Med6 (Mediator of RNA polymerase II transcription subunit 6), Rattus norvegicus

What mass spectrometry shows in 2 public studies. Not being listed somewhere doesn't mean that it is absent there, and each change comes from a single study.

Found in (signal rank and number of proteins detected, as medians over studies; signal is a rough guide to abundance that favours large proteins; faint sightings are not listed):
- R28 cells | rank 1400 of 4200 (1 study)
- INS-1E cells | rank 5300 of 10000 (1 study)

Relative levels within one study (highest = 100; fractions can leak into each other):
- fractions of INS-1E cells: membranes 100, nucleus 76, whole 47

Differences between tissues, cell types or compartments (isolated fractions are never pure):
- Rattus norvegicus INS-1E cells; membrane fraction vs total lysate: 1.8-fold higher (n=3)
- Rattus norvegicus INS-1E cells; nucleus vs total lysate: 1.5-fold higher (n=3)